Extl2 Exostosin-like 2, Rattus norvegicus [F7F8T0]

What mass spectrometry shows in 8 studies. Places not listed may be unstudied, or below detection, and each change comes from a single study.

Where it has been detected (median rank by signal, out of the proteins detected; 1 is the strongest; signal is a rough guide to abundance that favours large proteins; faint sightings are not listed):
  R28 cells [no. 2600 of 4200 (1 study)]
  hippocampus [no. 4000 of 8500 (2 studies, 3700 to 4300)]
  neurointermediate lobe of pituitary [no. 3700 of 7400 (2 studies, 3600 to 3900)]
  bone marrow mesenchymal stromal cells [no. 4000 of 7300 (1 study)]
  spinal cord [no. 4900 of 7100 (1 study)]

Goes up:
  Tbx18 transduction vs GFP transduction — neonatal rat ventricular myocytes in culture — 1.3× (n=5)